# Bordetella pertussis BP0122 Sugar ABC transporter, ATP-binding protein

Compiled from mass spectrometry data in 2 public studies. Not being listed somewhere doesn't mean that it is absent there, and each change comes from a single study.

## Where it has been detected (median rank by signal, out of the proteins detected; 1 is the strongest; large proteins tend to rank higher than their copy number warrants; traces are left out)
  cultured cells; #870 of 2300 (1 study)

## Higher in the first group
  hfq deletion vs wild type, both in iron-replete medium [Bordetella pertussis Tohama I cultured in Steiner-Scholte medium]: 4.1-fold (n=4)

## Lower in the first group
  iron-depleted vs iron-replete medium, hfq mutant [Bordetella pertussis Tohama I cultured in Steiner-Scholte medium]: quantified only in hfq mutant iron-replete (n=4)